Mus musculus Neurobeachin (Nbea)

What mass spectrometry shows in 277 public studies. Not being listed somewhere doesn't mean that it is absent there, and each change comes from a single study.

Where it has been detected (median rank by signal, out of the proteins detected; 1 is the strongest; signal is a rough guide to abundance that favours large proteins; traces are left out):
- cortical neurons (Mus musculus with West Nile virus)  no. 110 of 4800 (1 study)
- cortico-hippocampal neurons  no. 160 of 3800 (1 study)
- cortical neurons  no. 340 of 4900 (9 studies, middle half 200 to 710)
- prefrontal cortex  no. 400 of 5600 (4 studies, 120 to 1000)
- cultured hippocampal neurons  no. 420 of 4400 (1 study)
- medial prefrontal cortex  no. 320 of 2400 (1 study)
- cortical GFP-negative cells  no. 520 of 4700 (1 study)
- primary neurons  no. 580 of 5000 (2 studies, 390 to 780)
- thalamus  no. 600 of 5200 (2 studies, 200 to 1000)
- bone marrow-derived macrophages (Mus musculus with Mycobacterium avium)  no. 390 of 2100 (1 study)
- embryo head  no. 810 of 7400 (1 study)
- hippocampus  no. 660 of 4100 (44 studies, middle half 440 to 1100)
- mixed forebrain culture  no. 610 of 3300 (1 study)
- brain  no. 760 of 4400 (43 studies, middle half 400 to 1400)
- corpus callosum  no. 830 of 5100 (2 studies, 490 to 1200)
- Purkinje cells  no. 620 of 2600 (1 study)
- forebrain excitatory neurons  no. 820 of 4700 (1 study)
- striatum  no. 880 of 5100 (9 studies, middle half 420 to 1100)
- cerebral cortex  no. 840 of 4500 (15 studies, middle half 470 to 1100)
- dentate gyrus  no. 840 of 3800 (2 studies, 610 to 1100)
- frontal cortex  no. 1100 of 5400 (2 studies)
- neural progenitor cells  no. 720 of 2400 (1 study)
- hippocampal CA pyramidal cell layer  no. 980 of 3800 (1 study)
- cortical cultures (Mus musculus with Human alphaherpesvirus 1)  no. 1000 of 4100 (1 study)
- podocytes  no. 1400 of 7400 (1 study)
- dentate gyrus granule cell layer  no. 1000 of 3700 (1 study)
- midbrain  no. 1300 of 5100 (1 study)
- neocortex  no. 1300 of 5100 (1 study)
- embryonic cerebral cortex  no. 1400 of 6200 (2 studies, 1300 to 1500)
- brainstem  no. 1300 of 5000 (2 studies, 170 to 2300)
- forebrain  no. 1200 of 4700 (2 studies, 1000 to 1500)
- cortical cultures  no. 1200 of 4200 (1 study)
- hippocampal neurons  no. 1600 of 7300 (2 studies, 880 to 2300)
- lens fiber cells  no. 920 of 2300 (1 study)
- glomeruli  no. 1900 of 9700 (1 study)
- olfactory bulb  no. 1200 of 3600 (3 studies, 320 to 1300)
- hippocampal slice culture  no. 820 of 1800 (1 study)
- hypothalamus  no. 1500 of 6300 (7 studies, 850 to 2900)
- motor cortex  no. 900 of 2100 (1 study)
- caudate putamen  no. 790 of 1500 (1 study)
- cortex  no. 1200 of 3400 (4 studies, 580 to 3200)
- primary myoblasts  no. 1700 of 6000 (1 study)
- ventral tegmental area  no. 1300 of 3200 (1 study)
- neural retina  no. 1900 of 6200 (2 studies, 1700 to 2200)
- nucleus accumbens  no. 980 of 1600 (4 studies, 860 to 1100)
- pancreas  no. 2100 of 7000 (3 studies, 1200 to 5100)
- cerebellum  no. 1500 of 3600 (11 studies, middle half 1300 to 1800)
- glomerulus  no. 1800 of 5100 (2 studies, 1200 to 2400)
- lung tumor  no. 1700 of 4400 (1 study)
- glomerular endothelial cells  no. 1700 of 4000 (1 study)
- NIH-3T3 cells  no. 2100 of 6200 (2 studies, 800 to 3400)
- MIN6 cells  no. 2500 of 8300 (1 study)
- retina  no. 1800 of 4500 (10 studies, middle half 1400 to 1900)
- testis  no. 2300 of 6500 (4 studies, 640 to 5700)
- embryonic fibroblasts  no. 2500 of 7600 (6 studies, 1100 to 5800)
- mesangial cells  no. 1800 of 3500 (1 study)
- pancreatic islets  no. 2800 of 8400 (3 studies, 2700 to 3500)
- spinal cord stem cell cultures  no. 2100 of 4900 (1 study)
- spinal cord  no. 1800 of 3400 (4 studies, 1500 to 2100)
- lung fibroblasts  no. 2700 of 7100 (1 study)
- muscle  no. 1900 of 3500 (1 study)
- lens  no. 1900 of 3100 (2 studies, 1700 to 2000)
- inhibitory forebrain neurons  no. 2100 of 3800 (1 study)
- cultured microglia  no. 2900 of 7000 (1 study)
- bone marrow  no. 2700 of 6200 (1 study)
- colon (Mus musculus with Citrobacter rodentium)  no. 2400 of 4700 (1 study)
- muscle stem cells  no. 2900 of 6900 (1 study)
- cortical astrocytes  no. 2800 of 6500 (1 study)
- subcutaneous white adipose tissue  no. 2800 of 6100 (1 study)
- kidney  no. 2800 of 5900 (8 studies, middle half 2000 to 4100)
- NSC-34 cells  no. 2900 of 6300 (1 study)
- large intestine  no. 3200 of 7300 (1 study)
- sperm  no. 2500 of 4600 (2 studies, 2300 to 2700)
- bEnd.3 cells  no. 2700 of 5300 (2 studies, 2500 to 3000)
- kidney glomerulus  no. 3500 of 8800 (1 study)
- immortalized macrophages  no. 2600 of 4900 (1 study)
- lung adenocarcinoma cells  no. 2800 of 5500 (1 study)
- hippocampal graft (Homo sapiens with Mus musculus)  no. 3300 of 7600 (1 study)
- cancer-associated fibroblasts  no. 2900 of 5500 (1 study)
- lung  no. 3200 of 6800 (10 studies, middle half 2100 to 4400)
- spermatocytes  no. 3400 of 7000 (1 study)
- sciatic nerve  no. 3400 of 6700 (2 studies, 2700 to 4100)
- gonadal adipose tissue  no. 3400 of 6400 (1 study)
- LM3 cells  no. 3300 of 5800 (1 study)
- Neuro-2a cells  no. 3700 of 7200 (2 studies, 2800 to 4600)
- tenocytes  no. 3500 of 6200 (1 study)
- spinal cord neural stem cells  no. 3200 of 5400 (1 study)
- heart  no. 3100 of 4900 (4 studies, 2100 to 5000)
- brain endothelial cells  no. 3900 of 7200 (1 study)
- cardiac outflow tract  no. 3600 of 6200 (1 study)
- CD8+ T cells  no. 4100 of 7700 (3 studies, 3800 to 4800)
- astrocytes  no. 3800 of 6400 (2 studies)
- stomach  no. 4200 of 7700 (2 studies, 2600 to 5700)
- heart left ventricle  no. 3400 of 5000 (1 study)
- iKras PDAC cells  no. 3500 of 5100 (1 study)
- right atrium  no. 3600 of 5500 (1 study)
- liver sinusoidal endothelial cells  no. 4000 of 6500 (1 study)
- left atrium  no. 3700 of 5500 (1 study)
- thoracic aorta  no. 4600 of 7900 (1 study)
- thymus  no. 4700 of 8000 (1 study)
- microglia  no. 4800 of 8500 (2 studies, 4600 to 5100)
- spermatogonia  no. 4500 of 7300 (1 study)
- pancreatic cancer cells  no. 4500 of 7100 (1 study)
- round spermatids  no. 4700 of 7000 (1 study)
- somites  no. 5200 of 7800 (1 study)
- anterior presomitic mesoderm  no. 5400 of 7800 (1 study)
- subcutaneous adipose tissue  no. 5900 of 8700 (1 study)

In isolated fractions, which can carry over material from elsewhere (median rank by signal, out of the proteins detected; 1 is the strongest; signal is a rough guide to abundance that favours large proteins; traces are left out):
- cerebral cortex, synaptoneurosomes  no. 170 of 8600 (1 study)
- brain, membranes  no. 320 of 4300 (2 studies, 280 to 350)
- brain, synaptoneurosomes  no. 450 of 4300 (1 study)
- hippocampus, cytosol  no. 780 of 7800 (1 study)
- MIN6 cells, extracellular vesicles  no. 290 of 1100 (1 study)
- cortical neurons, membranes  no. 410 of 2100 (1 study)
- cerebral cortex, cytosol  no. 860 of 8200 (1 study)
- brain, synaptic vesicles  no. 620 of 3100 (1 study)
- cortical neuron neurites, neurites  no. 760 of 4500 (1 study)
- cortical neuron soma, soma  no. 960 of 5800 (1 study)
- cerebral cortex, synaptosomes  no. 1000 of 6400 (2 studies, 480 to 1600)
- striatum, synaptosomes  no. 1200 of 7800 (1 study)
- hippocampus, FACS-sorted mossy fiber synaptosomes  no. 690 of 2400 (1 study)
- synaptosomes  no. 770 of 3000 (1 study)
- frontal cortex, synaptosomes  no. 930 of 3100 (1 study)
- brain, extracellular vesicles  no. 1100 of 3700 (1 study)
- hippocampus, synaptosomes  no. 1400 of 5000 (3 studies, 500 to 1800)

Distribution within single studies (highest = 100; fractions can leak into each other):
- brain 100, kidney 23, liver 19
- cultured microglia 100, BV-2 cells 4, microglia 2
- brain 100, kidney 34, liver 27
- brain 100, bone marrow 38, lung 29, spleen 27, down to kidney 16
- dorsal spinal cord 100, sciatic nerve 74, dorsal root ganglion 16, paw skin 6
- fractions of neural stem cells: cytosol 100, whole 77, nucleus 19
- fractions of 4T1 cells: 2800 g pellet 100, large extracellular vesicles 95, blebbisomes 73, small extracellular vesicles 57, down to motile vesicles 25

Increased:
- ethanol vs untreated, in wild-type cells, in mouse kidney medullary (KM) cells: quantified only in WT EtOH (n=3)
- postnatal day 1 vs embryonic day 15.5, wild type, in whole lenses of postnatal day 1 C57BL/6J mice vs whole lenses of embryonic day 15.5 C57BL/6J mice: 3.2-fold (n=3)
- postnatal day 30 vs postnatal day 1, wild type, in whole lenses of postnatal day 30 C57BL/6J mice vs whole lenses of postnatal day 1 C57BL/6J mice: 6.3-fold (n=3)
- Ndufs4 knockout vs non-targeting control, in allograft tumors of mouse melanoma cells grown in C57BL/6 mice: 1.4-fold (n=4)
- lean-mouse adipocyte EVs (SEC) vs vehicle, in SILAC heavy-labelled mouse MIN6 insulinoma cells: 1.7-fold (n=4)
- lean-mouse adipocyte EVs (ultracentrifugation) vs vehicle, in SILAC heavy-labelled mouse MIN6 insulinoma cells: 1.8-fold (n=4)
- obese-mouse adipocyte EVs (ultracentrifugation) vs vehicle, in SILAC heavy-labelled mouse MIN6 insulinoma cells: 1.8-fold (n=4)
- E15.5 vs E14, in neocortex lysate of CD-1 mice: 2.5-fold (n=3)
- E17 vs E15.5, in polysome fraction from neocortex of CD-1 mice: 1.6-fold (n=3)

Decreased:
- trametinib plus nintedanib (7 days) vs untreated, in secreted proteins in concentrated culture supernatant of mouse 9091 pancreatic cancer cells: 1.8-fold (n=3)
- CYLD-deficient vs wild-type, day 3 of reprogramming, in mouse embryonic fibroblasts and early iPSC colonies during reprogramming with Yamanaka factors: 2.1-fold (n=3)
- CYLD-deficient vs wild-type, day 4 of reprogramming, in mouse embryonic fibroblasts and early iPSC colonies during reprogramming with Yamanaka factors: 2-fold (n=3)
- LPS (6 h) vs untreated, in immortalized mouse macrophages (wild type): 4.1-fold (n=3)
- LPS (24 h) vs untreated, in immortalized mouse macrophages (wild type): 3.9-fold (n=3)
- LPS (6 h) vs untreated, in MARCKS knockout cells, in immortalized mouse macrophages with CRISPR MARCKS knockout: 5.6-fold (n=3)
- LPS (24 h) vs untreated, in MARCKS knockout cells, in immortalized mouse macrophages with CRISPR MARCKS knockout: 3-fold (n=3)
- 4 weeks vs 1 week of age, in kidney of C57BL/6J mice: 1.6-fold (n=10)
- Tekt5 knockout vs wild type, in epididymal spermatozoa of adult C57BL/6J mice: 10-fold (n=3)

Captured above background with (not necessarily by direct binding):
- TGOLN BioID pull-down vs luciferase BioID control, in BioID streptavidin pull-downs from cultured mouse cortical neurons: 2.1-fold (n=3)
- anti-α1 IP vs anti-Gria2/3 control IP, in immunoprecipitates from mouse hippocampus extract: 2.2-fold (n=4)

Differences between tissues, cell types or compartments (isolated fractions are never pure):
- MoVes vs small EVs, in extracellular vesicles from mouse 4T1 breast cancer cells: 1.9-fold lower (n=3)
- MoVes vs large EVs, in extracellular vesicles from mouse 4T1 breast cancer cells: 3.7-fold lower (n=3)
- brain capillary fraction vs whole brain lysate, in Mus musculus: 3.4-fold lower (n=4)
- isolated brain endothelial cells vs full brain tissue, in Mus musculus: 25-fold lower (n=4)
- cerebellum vs hippocampus, males, in Mus musculus synaptic membranes: 1.6-fold lower (n=4)
- cerebellum vs frontal cortex, in Mus musculus: 1.5-fold lower (n=8)
- GFP-positive interneurons vs GFP-negative cells, both sham, in Mus musculus: 1.7-fold lower (n=6)
- dorsal spinal cord vs dorsal root ganglia, in Mus musculus: 6.2-fold higher (n=6)
- kidney vs brain, in Mus musculus: 4.3-fold lower (n=2)
- kidney vs brain, in Mus musculus: 3-fold lower (n=2)
- kidney vs liver, ZT10, in Mus musculus nuclear extract: quantified only in Kidney ZT10 (n=3)
- liver vs brain, in Mus musculus: 5.3-fold lower (n=2)
- liver vs brain, in Mus musculus: 3.7-fold lower (n=2)
- lung vs liver, ZT10, in Mus musculus nuclear extract: quantified only in Lung ZT10 (n=3)
- nucleus vs whole cell input, in mouse neural stem cells: 4.1-fold lower (n=4)
- nucleus vs cytosol, in mouse neural stem cells: 5.4-fold lower (n=4)
- podocytes vs endothelial cells, in Mus musculus: 5.7-fold lower (n=5)

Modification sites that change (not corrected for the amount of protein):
- S1249 phosphorylation (Q9EPN1): dexamethasone vs untreated, both unstimulated, in mouse 3T3-L1 adipocytes differentiated in culture: 3.3-fold lower (n=4)
- S1249 phosphorylation (Q9EPN1): pilocarpine-induced status epilepticus vs mock treatment, both 4 h after, diazepam given to both, in hippocampus of adult male C57BL/6N mice: 1.4-fold lower (n=4)
- S1252 phosphorylation (Q9EPN1): dexamethasone vs untreated, both unstimulated, in mouse 3T3-L1 adipocytes differentiated in culture: 3.2-fold lower (n=4)
- S1252 phosphorylation (Q9EPN1): pilocarpine-induced status epilepticus vs mock treatment, both 4 h after, diazepam given to both, in hippocampus of adult male C57BL/6N mice: 1.3-fold lower (n=4)
- S1257 phosphorylation (Q9EPN1): pilocarpine-induced status epilepticus vs mock treatment, both 4 h after, diazepam given to both, in hippocampus of adult male C57BL/6N mice: 1.4-fold lower (n=4)
- S1519 phosphorylation (Q9EPN1): low dose SKF vs vehicle, in striatum of mice: 32-fold higher (n=4)
- S1704 phosphorylation (Q9EPN1): HBSS starvation (1 h) vs fed DMEM, in ULK1-re-expressing cells, in ULK1/ULK2 double knockout mouse embryonic fibroblasts: 1.5-fold higher (n=5)
- S1704+S1707 phosphorylation (Q9EPN1): TrkC D240A;D242A knock-in vs wild type, in cortex of 4-6 week-old mice: 1.5-fold lower (n=4)
- S1707 phosphorylation (Q9EPN1): TrkC D240A;D242A knock-in vs wild type, in cortex of 4-6 week-old mice: 1.7-fold lower (n=4)
- S1707 phosphorylation (Q9EPN1): low dose SKF vs vehicle, in striatum of mice: quantified only in vehicle (n=4)
- S2114 phosphorylation (Q9EPN1): high KCl (56 mM, 5 min) vs low KCl (5.6 mM, 5 min), in cultured hippocampal neurons from mouse embryos (DIV21): 2.2-fold higher (n=4)
- S2114 phosphorylation (Q9EPN1): pilocarpine-induced status epilepticus vs mock treatment, both 4 h after, diazepam given to both, in hippocampus of adult male C57BL/6N mice: 1.4-fold higher (n=4)
- S2128 phosphorylation (Q9EPN1): high KCl (56 mM, 5 min) vs low KCl (5.6 mM, 5 min), in cultured hippocampal neurons from mouse embryos (DIV21): 1.6-fold lower (n=4)
- S2405 phosphorylation (Q9EPN1): insulin (100 nM, 10 min) vs no insulin, in control cells, in mouse 3T3-L1 adipocytes differentiated in culture: 2.2-fold higher (n=6)
- S2405 phosphorylation (Q9EPN1): insulin (100 nM, 10 min) vs no insulin, in dexamethasone-treated cells, in mouse 3T3-L1 adipocytes differentiated in culture: 2-fold higher (n=4)
- S2405 phosphorylation (Q9EPN1): insulin (100 nM, 10 min) vs no insulin, in TNF-treated cells, in mouse 3T3-L1 adipocytes differentiated in culture: 2.6-fold higher (n=4)
- S2405 phosphorylation (Q9EPN1): insulin (100 nM, 10 min) vs no insulin, in MPQ-treated cells, in mouse 3T3-L1 adipocytes differentiated in culture: 3-fold higher (n=4)
- S2405 phosphorylation (Q9EPN1): insulin (100 nM, 10 min) vs no insulin, in antimycin A-treated cells, in mouse 3T3-L1 adipocytes differentiated in culture: 2.3-fold higher (n=4)
- S2565 phosphorylation (Q9EPN1): TrkC D240A;D242A knock-in vs wild type, in cortex of 4-6 week-old mice: 1.3-fold lower (n=4)
- T1254 phosphorylation (Q9EPN1): high KCl (56 mM, 5 min) vs low KCl (5.6 mM, 5 min), in cultured hippocampal neurons from mouse embryos (DIV21): 1.3-fold higher (n=4)
- T1254 phosphorylation (Q9EPN1): pilocarpine-induced status epilepticus vs mock treatment, both 4 h after, diazepam given to both, in hippocampus of adult male C57BL/6N mice: 1.4-fold lower (n=4)
- Y1224 phosphotyrosine (Q9EPN1): Fgfr2 lacking exon 18 vs full-length Fgfr2, in mouse NMuMG mammary epithelial cells stably expressing the indicated construct: 4.4-fold higher (n=3)
- Y2060 phosphotyrosine (Q9EPN1): Fgfr2 lacking exon 18 vs full-length Fgfr2, in mouse NMuMG mammary epithelial cells stably expressing the indicated construct: 2.9-fold lower (n=3)
- Y947 phosphotyrosine (Q9EPN1): Fgfr2 lacking exon 18 vs full-length Fgfr2, in mouse NMuMG mammary epithelial cells stably expressing the indicated construct: 2.4-fold higher (n=3)